== DG O-33:2 ==

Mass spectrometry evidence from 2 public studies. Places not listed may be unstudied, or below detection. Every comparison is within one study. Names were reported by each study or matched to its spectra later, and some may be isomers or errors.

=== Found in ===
skeletal muscle (Danio rerio) [1 study]
frontal cortex (Homo sapiens) [1 study]

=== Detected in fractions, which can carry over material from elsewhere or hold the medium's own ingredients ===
frontal cortex, extracellular vesicles (Homo sapiens) [1 study]